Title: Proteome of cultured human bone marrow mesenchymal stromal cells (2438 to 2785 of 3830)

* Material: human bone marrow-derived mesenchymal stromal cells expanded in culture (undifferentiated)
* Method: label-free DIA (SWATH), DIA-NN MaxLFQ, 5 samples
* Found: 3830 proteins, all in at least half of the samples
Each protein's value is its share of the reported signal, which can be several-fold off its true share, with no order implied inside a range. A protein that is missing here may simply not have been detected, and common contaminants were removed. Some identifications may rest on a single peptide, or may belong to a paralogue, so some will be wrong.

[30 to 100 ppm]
* ABCB7, Iron-sulfur clusters transporter ABCB7, mitochondrial [O75027]
* ABHD11, sn-1-specific diacylglycerol lipase ABHD11 [Q8NFV4]
* ACE, Angiotensin-converting enzyme [P12821]
* ACOX2, Peroxisomal acyl-coenzyme A oxidase 2 [Q99424]
* ACSF2, Medium-chain acyl-CoA ligase ACSF2, mitochondrial [Q96CM8]
* ADPRS, ADP-ribosylhydrolase ARH3 [Q9NX46]
* ADSS2, Adenylosuccinate synthetase isozyme 2 [P30520]
* AIMP2, Aminoacyl tRNA synthase complex-interacting multifunctional protein 2 [Q13155]
* ALDH3B1, Aldehyde dehydrogenase family 3 member B1 [P43353]
* ALG1, Chitobiosyldiphosphodolichol beta-mannosyltransferase [Q9BT22]
* ALG11, GDP-Man:Man(3)GlcNAc(2)-PP-Dol alpha-1,2-mannosyltransferase [Q2TAA5]
* ARHGEF1, Rho guanine nucleotide exchange factor 1 [Q92888]
* ARMC10, Armadillo repeat-containing protein 10 [Q8N2F6]
* B4GALT1, Beta-1,4-galactosyltransferase 1 [P15291]
* BABAM1, BRISC and BRCA1-A complex member 1 [Q9NWV8]
* BACC1, BPTF-associated chromatin complex component 1 [Q8IXM2]
* BICC1, Protein bicaudal C homolog 1 [Q9H694]
* CCDC93, Coiled-coil domain-containing protein 93 [Q567U6]
* CCPG1, Cell cycle progression protein 1 [Q9ULG6]
* CEP170, Centrosomal protein of 170 kDa [Q5SW79]
* CFAP20, Cilia- and flagella-associated protein 20 [Q9Y6A4]
* CHD4, Chromodomain-helicase-DNA-binding protein 4 [Q14839]
* CNOT1, CCR4-NOT transcription complex subunit 1 [A5YKK6]
* CPPED1, Serine/threonine-protein phosphatase CPPED1 [Q9BRF8]
* CSNK1A1, Casein kinase I isoform alpha [P48729]
* CST3, Cystatin-C [P01034]
* DDX18, ATP-dependent RNA helicase DDX18 [Q9NVP1]
* DFFA, DNA fragmentation factor subunit alpha [O00273]
* DHCR24, Delta(24)-sterol reductase [Q15392]
* DNAJC5, DnaJ homolog subfamily C member 5 [Q9H3Z4]
* DST, Dystonin [Q03001]
* EHBP1, EH domain-binding protein 1 [Q8NDI1]
* ERGIC2, Endoplasmic reticulum-Golgi intermediate compartment protein 2 [Q96RQ1]
* EXOC6B, Exocyst complex component 6B [Q9Y2D4]
* FAH, Fumarylacetoacetase [P16930]
* FAM177A1, Protein FAM177A1 [Q8N128]
* FAM20B, Glycosaminoglycan xylosylkinase [O75063]
* FAM8A1, Protein FAM8A1 [Q9UBU6]
* FIP1L1, Pre-mRNA 3'-end-processing factor FIP1 [Q6UN15]
* FYN, Tyrosine-protein kinase Fyn [P06241]
* GBP1, Guanylate-binding protein 1 [P32455]
* GMPPA, Mannose-1-phosphate guanylyltransferase regulatory subunit alpha [Q96IJ6]
* GOLGA4, Golgin subfamily A member 4 [Q13439]
* GPX3, Glutathione peroxidase 3 [P22352]
* GRWD1, Glutamate-rich WD repeat-containing protein 1 [Q9BQ67]
* HSDL1, Inactive hydroxysteroid dehydrogenase-like protein 1 [Q3SXM5]
* HSPBP1, Hsp70-binding protein 1 [Q9NZL4]
* IFI35, Interferon-induced 35 kDa protein [P80217]
* LAMA4, Laminin subunit alpha-4 [Q16363]
* LMAN2L, VIP36-like protein [Q9H0V9]
* LPCAT2, Lysophosphatidylcholine acyltransferase 2 [Q7L5N7]
* LRRFIP1, Leucine-rich repeat flightless-interacting protein 1 [Q32MZ4]
* LSM14A, Protein LSM14 homolog A [Q8ND56]
* LSM4, U6 snRNA-associated Sm-like protein LSm4 [Q9Y4Z0]
* LUC7L2, Putative RNA-binding protein Luc7-like 2 [Q9Y383]
* MAP4K4, Mitogen-activated protein kinase kinase kinase kinase 4 [O95819]
* MAPK14, Mitogen-activated protein kinase 14 [Q16539]
* MECP2, Methyl-CpG-binding protein 2 [P51608]
* MIA3, Transport and Golgi organization protein 1 homolog [Q5JRA6]
* MINPP1, Multiple inositol polyphosphate phosphatase 1 [Q9UNW1]
* MMP2, 72 kDa type IV collagenase [P08253]
* MOSPD2, Motile sperm domain-containing protein 2 [Q8NHP6]
* MRPS18B, Small ribosomal subunit protein mS40 [Q9Y676]
* MRPS6, Small ribosomal subunit protein bS6m [P82932]
* MRPS7, Small ribosomal subunit protein uS7m [Q9Y2R9]
* MRPS9, Small ribosomal subunit protein uS9m [P82933]
* MTREX, Exosome RNA helicase MTR4 [P42285]
* MYBBP1A, Myb-binding protein 1A [Q9BQG0]
* MYCL, Protein L-Myc [P12524]
* MYO5A, Unconventional myosin-Va [Q9Y4I1]
* NF1, Neurofibromin [P21359]
* NF2, Merlin [P35240]
* NFYC, Nuclear transcription factor Y subunit gamma [Q13952]
* NHLRC2, NHL repeat-containing protein 2 [Q8NBF2]
* NPEPL1, Probable aminopeptidase NPEPL1 [Q8NDH3]
* NRBP1, Nuclear receptor-binding protein [Q9UHY1]
* NUP133, Nuclear pore complex protein Nup133 [Q8WUM0]
* NUP88, Nuclear pore complex protein Nup88 [Q99567]
* ODR4, Protein odr-4 homolog [Q5SWX8]
* OGT, UDP-N-acetylglucosamine--peptide N-acetylglucosaminyltransferase 110 kDa subunit [O15294]
* OXA1L, Mitochondrial inner membrane protein OXA1L [Q15070]
* PAXX, Protein PAXX [Q9BUH6]
* PDXDC1, Pyridoxal-dependent decarboxylase domain-containing protein 1 [Q6P996]
* PES1, Pescadillo homolog [O00541]
* PIK3C3, Phosphatidylinositol 3-kinase catalytic subunit type 3 [Q8NEB9]
* PIP4P1, Type 1 phosphatidylinositol 4,5-bisphosphate 4-phosphatase [Q86T03]
* PLEK, Pleckstrin [P08567]
* PNMA2, Paraneoplastic antigen Ma2 [Q9UL42]
* POGLUT2, Protein O-glucosyltransferase 2 [Q6UW63]
* POSTN, Periostin [Q15063]
* PPP1R12C, Protein phosphatase 1 regulatory subunit 12C [Q9BZL4]
* PPP3CB, Serine/threonine-protein phosphatase 2B catalytic subunit beta isoform [P16298]
* PPP3R1, Calcineurin subunit B type 1 [P63098]
* PQBP1, Polyglutamine-binding protein 1 [O60828]
* PRKACA, cAMP-dependent protein kinase catalytic subunit alpha [P17612]
* PRRC2C, Protein PRRC2C [Q9Y520]
* PSMG2, Proteasome assembly chaperone 2 [Q969U7]
* PSPH, Phosphoserine phosphatase [P78330]
* RAB11FIP5, Rab11 family-interacting protein 5 [Q9BXF6]
* RAB27A, Ras-related protein Rab-27A [P51159]
* RABEP2, Rab GTPase-binding effector protein 2 [Q9H5N1]
* RABGEF1, Rab5 GDP/GTP exchange factor [Q9UJ41]
* RASA1, Ras GTPase-activating protein 1 [P20936]
* RDH13, Retinol dehydrogenase 13 [Q8NBN7]
* RHOT2, Mitochondrial Rho GTPase 2 [Q8IXI1]
* RNMT, mRNA cap guanine-N(7) methyltransferase [O43148]
* RRP9, U3 small nucleolar RNA-interacting protein 2 [O43818]
* SAMHD1, Deoxynucleoside triphosphate triphosphohydrolase SAMHD1 [Q9Y3Z3]
* SDF2L1, Stromal cell-derived factor 2-like protein 1 [Q9HCN8]
* SERPING1, Plasma protease C1 inhibitor [P05155]
* SETD7, Histone-lysine N-methyltransferase SETD7 [Q8WTS6]
* SIL1, Nucleotide exchange factor SIL1 [Q9H173]
* SKIC2, Superkiller complex protein 2 [Q15477]
* SLC39A14, Metal cation symporter ZIP14 [Q15043]
* SLC7A1, High affinity cationic amino acid transporter 1 [P30825]
* SNRPF, Small nuclear ribonucleoprotein F [P62306]
* SQSTM1, Sequestosome-1 [Q13501]
* SSPN, Sarcospan [Q14714]
* STAT6, Signal transducer and activator of transcription 6 [P42226]
* STBD1, Starch-binding domain-containing protein 1 [O95210]
* TBC1D15, TBC1 domain family member 15 [Q8TC07]
* TBC1D17, TBC1 domain family member 17 [Q9HA65]
* TBC1D9B, TBC1 domain family member 9B [Q66K14]
* TBCD, Tubulin-specific chaperone D [Q9BTW9]
* TBL1XR1, F-box-like/WD repeat-containing protein TBL1XR1 [Q9BZK7]
* TIPRL, TIP41-like protein [O75663]
* TMED3, Transmembrane emp24 domain-containing protein 3 [Q9Y3Q3]
* TMEM263, Transmembrane protein 263 [Q8WUH6]
* TMEM41A, Transmembrane protein 41A [Q96HV5]
* TMEM65, Transmembrane protein 65 [Q6PI78]
* TMEM70, Transmembrane protein 70, mitochondrial [Q9BUB7]
* TOMM20, Mitochondrial import receptor subunit TOM20 homolog [Q15388]
* TOP1, DNA topoisomerase 1 [P11387]
* TRIQK, Triple QxxK/R motif-containing protein [Q629K1]
* TRNT1, CCA tRNA nucleotidyltransferase 1, mitochondrial [Q96Q11]
* TUBAL3, Tubulin alpha chain-like 3 [A6NHL2]
* U2SURP, U2 snRNP-associated SURP motif-containing protein [O15042]
* UBQLN2, Ubiquilin-2 [Q9UHD9]
* UBXN6, UBX domain-containing protein 6 [Q9BZV1]
* UFM1, Ubiquitin-fold modifier 1 [P61960]
* UTP4, U3 small nucleolar RNA-associated protein 4 homolog [Q969X6]
* VPS11, Vacuolar protein sorting-associated protein 11 homolog [Q9H270]
* WASHC5, WASH complex subunit 5 [Q12768]
* WDR12, Ribosome biogenesis protein WDR12 [Q9GZL7]
* WDR43, WD repeat-containing protein 43 [Q15061]
* XPO7, Exportin-7 [Q9UIA9]

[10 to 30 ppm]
* AASS, Alpha-aminoadipic semialdehyde synthase, mitochondrial [Q9UDR5]
* ABCF3, ATP-binding cassette sub-family F member 3 [Q9NUQ8]
* ABHD16A, Phosphatidylserine lipase ABHD16A [O95870]
* ABI3BP, Target of Nesh-SH3 [Q7Z7G0]
* ACSL4, Long-chain-fatty-acid--CoA ligase 4 [O60488]
* ACTR10, Actin-related protein 10 [Q9NZ32]
* AFG2A, ATPase family gene 2 protein homolog A [Q8NB90]
* AGPAT2, 1-acyl-sn-glycerol-3-phosphate acyltransferase beta [O15120]
* ALDH1L1, Cytosolic 10-formyltetrahydrofolate dehydrogenase [O75891]
* ALG12, Dol-P-Man:Man(7)GlcNAc(2)-PP-Dol alpha-1,6-mannosyltransferase [Q9BV10]
* ANP32E, Acidic leucine-rich nuclear phosphoprotein 32 family member E [Q9BTT0]
* ANTXR2, Anthrax toxin receptor 2 [P58335]
* ARFGAP1, ADP-ribosylation factor GTPase-activating protein 1 [Q8N6T3]
* ASAP3, Arf-GAP with SH3 domain, ANK repeat and PH domain-containing protein 3 [Q8TDY4]
* ATAD3B, ATPase family AAA domain-containing protein 3B [Q5T9A4]
* ATP5IF1, ATPase inhibitor, mitochondrial [Q9UII2]
* ATP5PF, ATP synthase peripheral stalk subunit F6, mitochondrial [P18859]
* ATP6V1C1, V-type proton ATPase subunit C 1 [P21283]
* ATXN2, Ataxin-2 [Q99700]
* AXL, Tyrosine-protein kinase receptor UFO [P30530]
* B4GALT5, Beta-1,4-galactosyltransferase 5 [O43286]
* BAK1, Bcl-2 homologous antagonist/killer [Q16611]
* BNIP1, Vesicle transport protein SEC20 [Q12981]
* BRCC3, Lys-63-specific deubiquitinase BRCC36 [P46736]
* C1GALT1, Glycoprotein-N-acetylgalactosamine 3-beta-galactosyltransferase 1 [Q9NS00]
* C1S, Complement C1s subcomponent [P09871]
* CAPN5, Calpain-5 [O15484]
* CBX1, Chromobox protein homolog 1 [P83916]
* CBX5, Chromobox protein homolog 5 [P45973]
* CCDC50, Coiled-coil domain-containing protein 50 [Q8IVM0]
* CCDC90B, Coiled-coil domain-containing protein 90B, mitochondrial [Q9GZT6]
* CD2AP, CD2-associated protein [Q9Y5K6]
* CDC42BPA, Serine/threonine-protein kinase MRCK alpha [Q5VT25]
* CHPF, Chondroitin sulfate synthase 2 [Q8IZ52]
* CLPX, ATP-dependent clpX-like chaperone, mitochondrial [O76031]
* COASY, Bifunctional coenzyme A synthase [Q13057]
* COMMD2, COMM domain-containing protein 2 [Q86X83]
* COX20, Cytochrome c oxidase assembly protein COX20, mitochondrial [Q5RI15]
* CPT2, Carnitine O-palmitoyltransferase 2, mitochondrial [P23786]
* CRELD1, Protein disulfide isomerase CRELD1 [Q96HD1]
* CTDSP1, Carboxy-terminal domain RNA polymerase II polypeptide A small phosphatase 1 [Q9GZU7]
* CTPS1, CTP synthase 1 [P17812]
* CYFIP2, Cytoplasmic FMR1-interacting protein 2 [Q96F07]
* DARS2, Aspartate--tRNA ligase, mitochondrial [Q6PI48]
* DCTD, Deoxycytidylate deaminase [P32321]
* DNPH1, 5-hydroxymethyl-dUMP N-hydrolase [O43598]
* DPP9, Dipeptidyl peptidase 9 [Q86TI2]
* DYNLT1, Dynein light chain Tctex-type 1 [P63172]
* EBNA1BP2, Probable rRNA-processing protein EBP2 [Q99848]
* ECM1, Extracellular matrix protein 1 [Q16610]
* EDEM3, ER degradation-enhancing alpha-mannosidase-like protein 3 [Q9BZQ6]
* EFHD1, EF-hand domain-containing protein D1 [Q9BUP0]
* ELN, Elastin [P15502]
* EML2, Echinoderm microtubule-associated protein-like 2 [O95834]
* ERBIN, Erbin [Q96RT1]
* EXOC1, Exocyst complex component 1 [Q9NV70]
* EXOSC2, Exosome complex component RRP4 [Q13868]
* FAT1, Protocadherin Fat 1 [Q14517]
* FHOD1, FH1/FH2 domain-containing protein 1 [Q9Y613]
* FRMD6, FERM domain-containing protein 6 [Q96NE9]
* FXN, Frataxin, mitochondrial [Q16595]
* FXR2, RNA-binding protein FXR2 [P51116]
* GALC, Galactocerebrosidase [P54803]
* GFPT2, Glutamine--fructose-6-phosphate aminotransferase [isomerizing] 2 [O94808]
* GGT5, Glutathione hydrolase 5 proenzyme [P36269]
* GNG10, Guanine nucleotide-binding protein G(I)/G(S)/G(O) subunit gamma-10 [P50151]
* GNPNAT1, Glucosamine 6-phosphate N-acetyltransferase [Q96EK6]
* GOLGA5, Golgin subfamily A member 5 [Q8TBA6]
* GOLT1B, Vesicle transport protein GOT1B [Q9Y3E0]
* GPX4, Phospholipid hydroperoxide glutathione peroxidase GPX4 [P36969]
* GTPBP4, GTP-binding protein 4 [Q9BZE4]
* HACD2, Very-long-chain (3R)-3-hydroxyacyl-CoA dehydratase 2 [Q6Y1H2]
* HDAC1, Histone deacetylase 1 [Q13547]
* HINT3, Adenosine 5'-monophosphoramidase HINT3 [Q9NQE9]
* HTATSF1, 17S U2 SnRNP complex component HTATSF1 [O43719]
* HTRA2, Serine protease HTRA2, mitochondrial [O43464]
* IGF2BP3, Insulin-like growth factor 2 mRNA-binding protein 3 [O00425]
* IGSF8, Immunoglobulin superfamily member 8 [Q969P0]
* INPP5A, Inositol polyphosphate-5-phosphatase A [Q14642]
* IPO4, Importin-4 [Q8TEX9]
* IPO9, Importin-9 [Q96P70]
* KIF2A, Kinesin-like protein KIF2A [O00139]
* L3HYPDH, Trans-3-hydroxy-L-proline dehydratase [Q96EM0]
* LBR, Delta(14)-sterol reductase LBR [Q14739]
* LDAF1, Lipid droplet assembly factor 1 [Q96B96]
* LOXL2, Lysyl oxidase homolog 2 [Q9Y4K0]
* LZIC, Protein LZIC [Q8WZA0]
* MAGED2, Melanoma-associated antigen D2 [Q9UNF1]
* MAOB, Amine oxidase [flavin-containing] B [P27338]
* MAP2K2, Dual specificity mitogen-activated protein kinase kinase 2 [P36507]
* MAP7D1, MAP7 domain-containing protein 1 [Q3KQU3]
* METAP2, Methionine aminopeptidase 2 [P50579]
* MME, Neprilysin [P08473]
* MPC2, Mitochondrial pyruvate carrier 2 [O95563]
* MRPL39, Large ribosomal subunit protein mL39 [Q9NYK5]
* MRPL43, Large ribosomal subunit protein mL43 [Q8N983]
* MRPL47, Large ribosomal subunit protein uL29m [Q9HD33]
* MRPL48, Large ribosomal subunit protein mL48 [Q96GC5]
* MRPL49, Large ribosomal subunit protein mL49 [Q13405]
* MRPL50, Large ribosomal subunit protein mL50 [Q8N5N7]
* MRPS10, Small ribosomal subunit protein uS10m [P82664]
* MRPS31, Small ribosomal subunit protein mS31 [Q92665]
* MRPS33, Small ribosomal subunit protein mS33 [Q9Y291]
* MRPS34, Small ribosomal subunit protein mS34 [P82930]
* MRTO4, mRNA turnover protein 4 homolog [Q9UKD2]
* MSRB2, Methionine-R-sulfoxide reductase B2, mitochondrial [Q9Y3D2]
* MT-ND6, NADH-ubiquinone oxidoreductase chain 6 [P03923]
* MTOR, Serine/threonine-protein kinase mTOR [P42345]
* MTX3, Metaxin-3 [Q5HYI7]
* MYO9B, Unconventional myosin-IXb [Q13459]
* NAA15, N-alpha-acetyltransferase 15, NatA auxiliary subunit [Q9BXJ9]
* NCAPD3, Condensin-2 complex subunit D3 [P42695]
* NEMF, Ribosome quality control complex subunit NEMF [O60524]
* NFASC, Neurofascin [O94856]
* NFIX, Nuclear factor 1 X-type [Q14938]
* NID1, Nidogen-1 [P14543]
* NIF3L1, NIF3-like protein 1 [Q9GZT8]
* NMT2, Glycylpeptide N-tetradecanoyltransferase 2 [O60551]
* NOC2L, Nucleolar complex protein 2 homolog [Q9Y3T9]
* NR3C1, Glucocorticoid receptor [P04150]
* NRDC, Nardilysin [O43847]
* NUDT19, Acyl-coenzyme A diphosphatase NUDT19 [A8MXV4]
* NUP35, Nucleoporin NUP35 [Q8NFH5]
* P3H2, Prolyl 3-hydroxylase 2 [Q8IVL5]
* PCBD1, Pterin-4-alpha-carbinolamine dehydratase [P61457]
* PCCB, Propionyl-CoA carboxylase beta chain, mitochondrial [P05166]
* PCID2, PCI domain-containing protein 2 [Q5JVF3]
* PELP1, Proline-, glutamic acid- and leucine-rich protein 1 [Q8IZL8]
* PEX14, Peroxisomal membrane protein PEX14 [O75381]
* PI4K2A, Phosphatidylinositol 4-kinase type 2-alpha [Q9BTU6]
* PIGT, GPI-anchor transamidase component PIGT [Q969N2]
* PLXND1, Plexin-D1 [Q9Y4D7]
* POLR2L, DNA-directed RNA polymerases I, II, and III subunit RPABC5 [P62875]
* PPID, Peptidyl-prolyl cis-trans isomerase D [Q08752]
* PPIL1, Peptidyl-prolyl cis-trans isomerase-like 1 [Q9Y3C6]
* PPP4C, Serine/threonine-protein phosphatase 4 catalytic subunit [P60510]
* PPP5C, Serine/threonine-protein phosphatase 5 [P53041]
* PRKACB, cAMP-dependent protein kinase catalytic subunit beta [P22694]
* PRKCA, Protein kinase C alpha type [P17252]
* PSMF1, Proteasome inhibitor PI31 subunit [Q92530]
* PTDSS1, Phosphatidylserine synthase 1 [P48651]
* PUM1, Pumilio homolog 1 [Q14671]
* RANBP9, Ran-binding protein 9 [Q96S59]
* RAP2C, Ras-related protein Rap-2c [Q9Y3L5]
* RARS2, Probable arginine--tRNA ligase, mitochondrial [Q5T160]
* RBBP4, Histone-binding protein RBBP4 [Q09028]
* RBPMS, RNA-binding protein with multiple splicing [Q93062]
* RDH5, Retinol dehydrogenase 5 [Q92781]
* RICTOR, Rapamycin-insensitive companion of mTOR [Q6R327]
* RMND1, Required for meiotic nuclear division protein 1 homolog [Q9NWS8]
* RPP30, Ribonuclease P protein subunit p30 [P78346]
* RUFY1, RUN and FYVE domain-containing protein 1 [Q96T51]
* RWDD1, RWD domain-containing protein 1 [Q9H446]
* S100A16, Protein S100-A16 [Q96FQ6]
* SCFD2, Sec1 family domain-containing protein 2 [Q8WU76]
* SEC24B, Protein transport protein Sec24B [O95487]
* SEPHS1, Selenide, water dikinase 1 [P49903]
* SGPL1, Sphingosine-1-phosphate lyase 1 [O95470]
* SIDT2, SID1 transmembrane family member 2 [Q8NBJ9]
* SIPA1L1, Signal-induced proliferation-associated 1-like protein 1 [O43166]
* SLC31A1, High affinity copper uptake protein 1 [O15431]
* SLC35A4, SLC35A4 upstream open reading frame protein [L0R6Q1]
* SLC39A10, Zinc transporter ZIP10 [Q9ULF5]
* SLC9A1, Sodium/hydrogen exchanger 1 [P19634]
* SMU1, WD40 repeat-containing protein SMU1 [Q2TAY7]
* SNAP29, Synaptosomal-associated protein 29 [O95721]
* SNW1, SNW domain-containing protein 1 [Q13573]
* SNX5, Sorting nexin-5 [Q9Y5X3]
* SORCS2, VPS10 domain-containing receptor SorCS2 [Q96PQ0]
* SPRYD7, SPRY domain-containing protein 7 [Q5W111]
* STARD3NL, STARD3 N-terminal-like protein [O95772]
* STK39, STE20/SPS1-related proline-alanine-rich protein kinase [Q9UEW8]
* SUPT6H, Transcription elongation factor SPT6 [Q7KZ85]
* SYNGR2, Synaptogyrin-2 [O43760]
* TAF15, TATA-binding protein-associated factor 2N [Q92804]
* TAP2, Antigen peptide transporter 2 [Q03519]
* TBL3, Transducin beta-like protein 3 [Q12788]
* TBRG4, FAST kinase domain-containing protein 4 [Q969Z0]
* TEX264, Testis-expressed protein 264 [Q9Y6I9]
* THOP1, Thimet oligopeptidase [P52888]
* TINAGL1, Tubulointerstitial nephritis antigen-like [Q9GZM7]
* TNFAIP2, Tumor necrosis factor alpha-induced protein 2 [Q03169]
* TRA2A, Transformer-2 protein homolog alpha [Q13595]
* TRIP11, Thyroid receptor-interacting protein 11 [Q15643]
* TXNDC9, Thioredoxin domain-containing protein 9 [O14530]
* TYMP, Thymidine phosphorylase [P19971]
* UBA5, Ubiquitin-like modifier-activating enzyme 5 [Q9GZZ9]
* UBAC2, Ubiquitin-associated domain-containing protein 2 [Q8NBM4]
* UBE4A, Ubiquitin conjugation factor E4 A [Q14139]
* UBL5, Ubiquitin-like protein 5 [Q9BZL1]
* UBTF, Nucleolar transcription factor 1 [P17480]
* UGGT2, UDP-glucose:glycoprotein glucosyltransferase 2 [Q9NYU1]
* UMPS, Uridine 5'-monophosphate synthase [P11172]
* UNC45A, Protein unc-45 homolog A [Q9H3U1]
* USE1, Vesicle transport protein USE1 [Q9NZ43]
* VPS13C, Intermembrane lipid transfer protein VPS13C [Q709C8]
* VPS18, Vacuolar protein sorting-associated protein 18 homolog [Q9P253]
* VPS28, Vacuolar protein sorting-associated protein 28 homolog [Q9UK41]
* WDR44, WD repeat-containing protein 44 [Q5JSH3]
* WDR5, WD repeat-containing protein 5 [P61964]
* ZC3H15, Zinc finger CCCH domain-containing protein 15 [Q8WU90]
* ZNF326, DBIRD complex subunit ZNF326 [Q5BKZ1]